## Chlamydomonas reinhardtii CHLRE_02g141706v5 Era-type G domain-containing protein

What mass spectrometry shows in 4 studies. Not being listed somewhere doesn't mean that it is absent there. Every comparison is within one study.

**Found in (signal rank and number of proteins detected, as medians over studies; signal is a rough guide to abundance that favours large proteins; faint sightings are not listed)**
- cultured cells: no. 3500 of 9200 (2 studies, 3100 to 3900)

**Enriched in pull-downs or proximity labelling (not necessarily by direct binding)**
- HA-tagged uL5 pull-down (chloramphenicol) vs untagged control pull-down — anti-HA pull-downs from Chlamydomonas reinhardtii cells — quantified only in uL5 chloramphenicol (n=3)
- HA-tagged uS3 pull-down (chloramphenicol) vs wild-type untagged control pull-down — anti-HA pull-downs from Chlamydomonas reinhardtii cells — quantified only in uS3 chloramphenicol (n=3)
- uL5c-HA pull-down vs untagged control, both at 25 °C — anti-HA pull-downs of plastid ribosomes (uL5c-HA) from Chlamydomonas reinhardtii CC-1690 cells vs anti-HA pull-downs from Chlamydomonas reinhardtii CC-1690 cells without HA-tagged protein — quantified only in L5-HA 25C (n=3)